WAK3, Wall-associated receptor kinase 3 in Arabidopsis thaliana

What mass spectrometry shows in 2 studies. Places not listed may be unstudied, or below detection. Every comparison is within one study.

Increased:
ciaf1-1 mutant vs wild type Col-0, in leaves of mature rosette of Arabidopsis thaliana: 1.8× (n=2)
pNHP1 line vs wild type, in leaves of 28-day-old Arabidopsis thaliana plants: 3× (n=3)
pNHP2 line vs wild type, in leaves of 28-day-old Arabidopsis thaliana plants: 3.5× (n=3)